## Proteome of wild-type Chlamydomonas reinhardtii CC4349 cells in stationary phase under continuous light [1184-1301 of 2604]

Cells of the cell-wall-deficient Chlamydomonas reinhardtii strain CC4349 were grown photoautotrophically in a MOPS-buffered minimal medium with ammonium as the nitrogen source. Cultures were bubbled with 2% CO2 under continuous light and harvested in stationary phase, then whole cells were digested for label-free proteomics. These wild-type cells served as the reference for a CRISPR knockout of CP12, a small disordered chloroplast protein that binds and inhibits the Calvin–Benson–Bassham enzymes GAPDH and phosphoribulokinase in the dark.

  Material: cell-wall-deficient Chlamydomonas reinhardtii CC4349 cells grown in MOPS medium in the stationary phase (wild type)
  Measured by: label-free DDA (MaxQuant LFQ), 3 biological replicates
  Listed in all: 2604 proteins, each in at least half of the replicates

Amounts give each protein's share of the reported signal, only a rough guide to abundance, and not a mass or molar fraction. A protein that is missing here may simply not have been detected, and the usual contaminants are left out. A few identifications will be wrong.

{"Symbol": "CHLRE_07g350500v5", "Protein name": "valine--tRNA ligase", "Abundance (ppm)": 85, "Detected in": "3/3"}
{"Symbol": "CHLRE_06g278221v5", "Protein name": "Uncharacterized protein", "Abundance (ppm)": 85, "Detected in": "3/3"}
{"Symbol": "CHLRE_12g508250v5", "Protein name": "USP domain-containing protein", "Abundance (ppm)": 85, "Detected in": "3/3"}
{"Symbol": "CHLRE_16g691800v5", "Protein name": "Flavodoxin-like domain-containing protein", "Abundance (ppm)": 84, "Detected in": "3/3"}
{"Symbol": "CHLRE_09g389430v5", "Protein name": "phenylalanine--tRNA ligase", "Abundance (ppm)": 84, "Detected in": "3/3"}
{"Symbol": "CHLRE_06g251000v5", "Protein name": "Uncharacterized protein", "Abundance (ppm)": 84, "Detected in": "3/3"}
{"Symbol": "CHLRE_13g571150v5", "Protein name": "Mitochondrial NADH:ubiquinone oxidoreductase 10 kDa subunit", "Abundance (ppm)": 84, "Detected in": "3/3"}
{"Symbol": "CHLRE_14g629550v5", "Protein name": "THUMP domain-containing protein", "Abundance (ppm)": 84, "Detected in": "3/3"}
{"Symbol": "CHLRE_06g261750v5", "Protein name": "Uncharacterized protein", "Abundance (ppm)": 84, "Detected in": "3/3"}
{"Symbol": "CHLRE_06g288500v5", "Protein name": "Nucleotide-diphospho-sugar transferase domain-containing protein", "Abundance (ppm)": 84, "Detected in": "3/3"}
{"Symbol": "CHLRE_13g571700v5", "Protein name": "Calcium-dependent protein kinase", "Abundance (ppm)": 84, "Detected in": "3/3"}
{"Symbol": "CHLRE_07g328150v5", "Protein name": "protein disulfide-isomerase", "Abundance (ppm)": 84, "Detected in": "3/3"}
{"Symbol": "FLA10", "Protein name": "Kinesin-like protein FLA10", "Abundance (ppm)": 84, "Detected in": "3/3"}
{"Symbol": "CHLRE_16g669650v5", "Protein name": "Uncharacterized protein", "Abundance (ppm)": 84, "Detected in": "3/3"}
{"Symbol": "CHLRE_05g242858v5", "Protein name": "Uncharacterized protein", "Abundance (ppm)": 84, "Detected in": "3/3"}
{"Symbol": "CHLRE_09g394102v5", "Protein name": "Guanylate kinase 1", "Abundance (ppm)": 84, "Detected in": "3/3"}
{"Symbol": "CHLRE_03g191900v5", "Protein name": "Ubiquitin-like domain-containing protein", "Abundance (ppm)": 83, "Detected in": "3/3"}
{"Symbol": "CHLRE_03g186000v5", "Protein name": "MEKHLA domain-containing protein", "Abundance (ppm)": 83, "Detected in": "3/3"}
{"Symbol": "CHLRE_03g171100v5", "Protein name": "Uncharacterized protein", "Abundance (ppm)": 83, "Detected in": "3/3"}
{"Symbol": "CHLRE_02g147302v5", "Protein name": "Aminotransferase class I/classII large domain-containing protein", "Abundance (ppm)": 83, "Detected in": "3/3"}
{"Symbol": "GPX5", "Protein name": "Glutathione peroxidase-like peroxiredoxin GPX5", "Abundance (ppm)": 83, "Detected in": "3/3"}
{"Symbol": "CHLRE_12g492350v5", "Protein name": "Uncharacterized protein", "Abundance (ppm)": 83, "Detected in": "3/3"}
{"Symbol": "CHLRE_10g459500v5", "Protein name": "Nucleolar GTP-binding protein 1", "Abundance (ppm)": 83, "Detected in": "3/3"}
{"Symbol": "CHLRE_06g253755v5", "Protein name": "OTU domain-containing protein", "Abundance (ppm)": 82, "Detected in": "2/3"}
{"Symbol": "CHLRE_16g676650v5", "Protein name": "AP-1 complex subunit gamma", "Abundance (ppm)": 82, "Detected in": "3/3"}
{"Symbol": "CHLRE_12g497350v5", "Protein name": "Uncharacterized protein", "Abundance (ppm)": 82, "Detected in": "3/3"}
{"Symbol": "CHLRE_08g377350v5", "Protein name": "Guanylate kinase 1", "Abundance (ppm)": 82, "Detected in": "3/3"}
{"Symbol": "CHLRE_08g360950v5", "Protein name": "Uncharacterized protein", "Abundance (ppm)": 82, "Detected in": "3/3"}
{"Symbol": "CHLRE_10g450500v5", "Protein name": "CBM20 domain-containing protein", "Abundance (ppm)": 81, "Detected in": "3/3"}
{"Symbol": "CHLRE_03g199759v5", "Protein name": "Uncharacterized protein", "Abundance (ppm)": 81, "Detected in": "3/3"}
{"Symbol": "CHLRE_17g696850v5", "Protein name": "HVA22-like protein", "Abundance (ppm)": 81, "Detected in": "3/3"}
{"Symbol": "CHLRE_06g278256v5", "Protein name": "Uncharacterized protein", "Abundance (ppm)": 81, "Detected in": "3/3"}
{"Symbol": "CHLRE_12g510050v5", "Protein name": "magnesium-protoporphyrin IX monomethyl ester (oxidative) cyclase", "Abundance (ppm)": 81, "Detected in": "3/3"}
{"Symbol": "CHLRE_07g318350v5", "Protein name": "Uncharacterized protein", "Abundance (ppm)": 81, "Detected in": "3/3"}
{"Symbol": "CHLRE_09g395350v5", "Protein name": "Uncharacterized protein", "Abundance (ppm)": 80, "Detected in": "3/3"}
{"Symbol": "CHLRE_17g700100v5", "Protein name": "L-dopachrome isomerase", "Abundance (ppm)": 80, "Detected in": "3/3"}
{"Symbol": "CHLRE_08g358950v5", "Protein name": "MICOS complex subunit MIC60", "Abundance (ppm)": 80, "Detected in": "3/3"}
{"Symbol": "CHLRE_01g002400v5", "Protein name": "Fungal lipase-type domain-containing protein", "Abundance (ppm)": 80, "Detected in": "3/3"}
{"Symbol": "CHLRE_16g657550v5", "Protein name": "Uncharacterized protein", "Abundance (ppm)": 80, "Detected in": "3/3"}
{"Symbol": "CHLRE_12g537000v5", "Protein name": "Cupin 2 conserved barrel domain-containing protein", "Abundance (ppm)": 80, "Detected in": "3/3"}
{"Symbol": "CHLRE_14g610950v5", "Protein name": "Proteasome subunit beta", "Abundance (ppm)": 80, "Detected in": "3/3"}
{"Symbol": "CHLRE_12g510800v5", "Protein name": "Mg-protoporphyrin IX chelatase", "Abundance (ppm)": 79, "Detected in": "3/3"}
{"Symbol": "CHLRE_16g664600v5", "Protein name": "NADH dehydrogenase [ubiquinone] 1 alpha subcomplex subunit 13", "Abundance (ppm)": 79, "Detected in": "3/3"}
{"Symbol": "CHLRE_10g418950v5", "Protein name": "Kinesin motor domain-containing protein", "Abundance (ppm)": 79, "Detected in": "3/3"}
{"Symbol": "CHLRE_07g315050v5", "Protein name": "folate gamma-glutamyl hydrolase", "Abundance (ppm)": 79, "Detected in": "3/3"}
{"Symbol": "CHLRE_01g054800v5", "Protein name": "Paladin", "Abundance (ppm)": 79, "Detected in": "3/3"}
{"Symbol": "CHLRE_05g244050v5", "Protein name": "Uncharacterized protein", "Abundance (ppm)": 79, "Detected in": "3/3"}
{"Symbol": "CHLRE_16g687182v5", "Protein name": "SAM domain-containing protein", "Abundance (ppm)": 78, "Detected in": "3/3"}
{"Symbol": "CHLRE_13g566700v5", "Protein name": "RRM domain-containing protein", "Abundance (ppm)": 78, "Detected in": "3/3"}
{"Symbol": "CHLRE_01g004450v5", "Protein name": "Uncharacterized protein", "Abundance (ppm)": 78, "Detected in": "3/3"}
{"Symbol": "CHLRE_17g698450v5", "Protein name": "Uncharacterized protein", "Abundance (ppm)": 78, "Detected in": "3/3"}
{"Symbol": "CHLRE_12g499800v5", "Protein name": "Uncharacterized protein", "Abundance (ppm)": 78, "Detected in": "3/3"}
{"Symbol": "CHLRE_06g300750v5", "Protein name": "Intron-binding protein aquarius", "Abundance (ppm)": 78, "Detected in": "3/3"}
{"Symbol": "Cre07.g324200.t1.2", "Protein name": "", "Abundance (ppm)": 78, "Detected in": "3/3"}
{"Symbol": "CHLRE_07g326950v5", "Protein name": "tRNA-binding domain-containing protein", "Abundance (ppm)": 78, "Detected in": "3/3"}
{"Symbol": "CHLRE_08g378850v5", "Protein name": "ribose-phosphate diphosphokinase", "Abundance (ppm)": 77, "Detected in": "3/3"}
{"Symbol": "CHLRE_16g678851v5", "Protein name": "PsbP C-terminal domain-containing protein", "Abundance (ppm)": 77, "Detected in": "3/3"}
{"Symbol": "CHLRE_14g630859v5", "Protein name": "3-hydroxyisobutyrate dehydrogenase", "Abundance (ppm)": 77, "Detected in": "3/3"}
{"Symbol": "CHLRE_06g251450v5", "Protein name": "Quinolinate synthase, chloroplastic", "Abundance (ppm)": 77, "Detected in": "3/3"}
{"Symbol": "CHLRE_17g747247v5", "Protein name": "AAA+ ATPase domain-containing protein", "Abundance (ppm)": 77, "Detected in": "3/3"}
{"Symbol": "CHLRE_03g169150v5", "Protein name": "RRM domain-containing protein", "Abundance (ppm)": 77, "Detected in": "3/3"}
{"Symbol": "CHLRE_02g099150v5", "Protein name": "Uncharacterized protein", "Abundance (ppm)": 77, "Detected in": "3/3"}
{"Symbol": "CHLRE_03g207700v5", "Protein name": "Uncharacterized protein", "Abundance (ppm)": 77, "Detected in": "3/3"}
{"Symbol": "CHLRE_10g422000v5", "Protein name": "tRNA (guanine(26)-N(2))-dimethyltransferase", "Abundance (ppm)": 76, "Detected in": "3/3"}
{"Symbol": "CHLRE_10g455000v5", "Protein name": "Protein kinase domain-containing protein", "Abundance (ppm)": 76, "Detected in": "3/3"}
{"Symbol": "CHLRE_11g479050v5", "Protein name": "peptidylprolyl isomerase", "Abundance (ppm)": 76, "Detected in": "3/3"}
{"Symbol": "CHLRE_02g076650v5", "Protein name": "Uncharacterized protein", "Abundance (ppm)": 76, "Detected in": "3/3"}
{"Symbol": "CHLRE_16g679600v5", "Protein name": "U2A'/phosphoprotein 32 family A C-terminal domain-containing protein", "Abundance (ppm)": 76, "Detected in": "3/3"}
{"Symbol": "CHLRE_16g673001v5", "Protein name": "Lipid desaturase domain-containing protein", "Abundance (ppm)": 76, "Detected in": "3/3"}
{"Symbol": "CHLRE_10g419050v5", "Protein name": "Uncharacterized protein", "Abundance (ppm)": 75, "Detected in": "3/3"}
{"Symbol": "CHLRE_04g221400v5", "Protein name": "Uncharacterized protein", "Abundance (ppm)": 75, "Detected in": "3/3"}
{"Symbol": "CHLRE_01g051100v5", "Protein name": "SKI-interacting protein SKIP SNW domain-containing protein", "Abundance (ppm)": 75, "Detected in": "3/3"}
{"Symbol": "CHLRE_12g555250v5", "Protein name": "NADH:ubiquinone oxidoreductase B14 subunit", "Abundance (ppm)": 75, "Detected in": "3/3"}
{"Symbol": "CHLRE_09g388850v5", "Protein name": "Calcium-transporting ATPase", "Abundance (ppm)": 75, "Detected in": "3/3"}
{"Symbol": "CHLRE_14g612700v5", "Protein name": "Dynein regulatory complex subunit 7", "Abundance (ppm)": 75, "Detected in": "3/3"}
{"Symbol": "CHLRE_14g632950v5", "Protein name": "CCR4-NOT transcription complex subunit 1", "Abundance (ppm)": 75, "Detected in": "3/3"}
{"Symbol": "CHLRE_02g091700v5", "Protein name": "RIB72 protein", "Abundance (ppm)": 75, "Detected in": "3/3"}
{"Symbol": "CHLRE_09g410600v5", "Protein name": "protein-serine/threonine phosphatase", "Abundance (ppm)": 74, "Detected in": "3/3"}
{"Symbol": "CHLRE_03g207713v5", "Protein name": "isoamylase", "Abundance (ppm)": 74, "Detected in": "3/3"}
{"Symbol": "CHLRE_06g278225v5", "Protein name": "Uncharacterized protein", "Abundance (ppm)": 74, "Detected in": "3/3"}
{"Symbol": "CHLRE_03g182600v5", "Protein name": "Uncharacterized protein", "Abundance (ppm)": 74, "Detected in": "3/3"}
{"Symbol": "CHLRE_06g273413v5", "Protein name": "SAM-dependent MTase RsmB/NOP-type domain-containing protein", "Abundance (ppm)": 74, "Detected in": "3/3"}
{"Symbol": "CHLRE_09g414200v5", "Protein name": "Uncharacterized protein", "Abundance (ppm)": 73, "Detected in": "3/3"}
{"Symbol": "CHLRE_10g425950v5", "Protein name": "YbaK/aminoacyl-tRNA synthetase-associated domain-containing protein", "Abundance (ppm)": 73, "Detected in": "3/3"}
{"Symbol": "CHLRE_06g264200v5", "Protein name": "Succinate dehydrogenase [ubiquinone] iron-sulfur subunit, mitochondrial", "Abundance (ppm)": 73, "Detected in": "3/3"}
{"Symbol": "CHLRE_06g255400v5", "Protein name": "Uncharacterized protein", "Abundance (ppm)": 73, "Detected in": "3/3"}
{"Symbol": "CHLRE_13g603850v5", "Protein name": "Uncharacterized protein", "Abundance (ppm)": 73, "Detected in": "3/3"}
{"Symbol": "CHLRE_04g217910v5", "Protein name": "Uncharacterized protein", "Abundance (ppm)": 73, "Detected in": "3/3"}
{"Symbol": "CHLRE_12g550702v5", "Protein name": "Cyanobacterial aminoacyl-tRNA synthetase CAAD domain-containing protein", "Abundance (ppm)": 73, "Detected in": "3/3"}
{"Symbol": "CHLRE_03g197350v5", "Protein name": "Uncharacterized protein", "Abundance (ppm)": 72, "Detected in": "3/3"}
{"Symbol": "CHLRE_16g663500v5", "Protein name": "26S proteasome non-ATPase regulatory subunit 4 homolog", "Abundance (ppm)": 72, "Detected in": "3/3"}
{"Symbol": "CHLRE_02g118900v5", "Protein name": "Metal-dependent protein hydrolase", "Abundance (ppm)": 72, "Detected in": "3/3"}
{"Symbol": "CHLRE_01g024350v5", "Protein name": "Transmembrane 9 superfamily member", "Abundance (ppm)": 72, "Detected in": "3/3"}
{"Symbol": "CHLRE_17g741200v5", "Protein name": "Microtubule-associated protein EB1", "Abundance (ppm)": 72, "Detected in": "3/3"}
{"Symbol": "CHLRE_16g678000v5", "Protein name": "Uncharacterized protein", "Abundance (ppm)": 72, "Detected in": "3/3"}
{"Symbol": "CHLRE_06g278800v5", "Protein name": "Uncharacterized protein", "Abundance (ppm)": 71, "Detected in": "3/3"}
{"Symbol": "CHLRE_10g436500v5", "Protein name": "Survival protein SurE-like phosphatase/nucleotidase domain-containing protein", "Abundance (ppm)": 71, "Detected in": "3/3"}
{"Symbol": "Cre06.g304500.t1.2", "Protein name": "", "Abundance (ppm)": 71, "Detected in": "3/3"}
{"Symbol": "Cre09.g393173.t1.1", "Protein name": "", "Abundance (ppm)": 71, "Detected in": "3/3"}
{"Symbol": "CHLRE_16g684750v5", "Protein name": "NADP-dependent oxidoreductase domain-containing protein", "Abundance (ppm)": 71, "Detected in": "3/3"}
{"Symbol": "CHLRE_09g397549v5", "Protein name": "GBF-interacting protein 1 N-terminal domain-containing protein", "Abundance (ppm)": 70, "Detected in": "3/3"}
{"Symbol": "CHLRE_04g215600v5", "Protein name": "Thiol methyltransferase 2", "Abundance (ppm)": 70, "Detected in": "3/3"}
{"Symbol": "CHLRE_12g490500v5", "Protein name": "Uncharacterized protein", "Abundance (ppm)": 70, "Detected in": "3/3"}
{"Symbol": "CHLRE_01g020950v5", "Protein name": "Ribosome biogenesis regulatory protein", "Abundance (ppm)": 70, "Detected in": "3/3"}
{"Symbol": "CHLRE_12g549300v5", "Protein name": "Putative aquaporin", "Abundance (ppm)": 70, "Detected in": "3/3"}
{"Symbol": "CHLRE_01g012350v5", "Protein name": "Uncharacterized protein", "Abundance (ppm)": 70, "Detected in": "3/3"}
{"Symbol": "CHLRE_13g562550v5", "Protein name": "NADPH:adrenodoxin oxidoreductase, mitochondrial", "Abundance (ppm)": 69, "Detected in": "3/3"}
{"Symbol": "CHLRE_04g217929v5", "Protein name": "Sulfite oxidase", "Abundance (ppm)": 69, "Detected in": "3/3"}
{"Symbol": "CHLRE_07g315700v5", "Protein name": "peptidylprolyl isomerase", "Abundance (ppm)": 69, "Detected in": "3/3"}
{"Symbol": "CHLRE_10g455300v5", "Protein name": "Small nuclear ribonucleoprotein Sm D3", "Abundance (ppm)": 69, "Detected in": "3/3"}
{"Symbol": "CHLRE_06g257950v5", "Protein name": "Aspartate aminotransferase", "Abundance (ppm)": 69, "Detected in": "3/3"}
{"Symbol": "CHLRE_08g378000v5", "Protein name": "DFDF domain-containing protein", "Abundance (ppm)": 69, "Detected in": "3/3"}
{"Symbol": "CHLRE_02g095400v5", "Protein name": "Brix domain-containing protein", "Abundance (ppm)": 68, "Detected in": "3/3"}
{"Symbol": "CHLRE_16g675450v5", "Protein name": "Short-chain dehydrogenase/reductase", "Abundance (ppm)": 68, "Detected in": "3/3"}
{"Symbol": "CHLRE_03g167250v5", "Protein name": "Uncharacterized protein", "Abundance (ppm)": 68, "Detected in": "3/3"}
{"Symbol": "CHLRE_01g019600v5", "Protein name": "Uncharacterized protein", "Abundance (ppm)": 68, "Detected in": "3/3"}
{"Symbol": "CHLRE_01g044650v5", "Protein name": "SMP-LTD domain-containing protein", "Abundance (ppm)": 68, "Detected in": "3/3"}
{"Symbol": "CHLRE_02g073750v5", "Protein name": "Kinesin-like protein", "Abundance (ppm)": 68, "Detected in": "3/3"}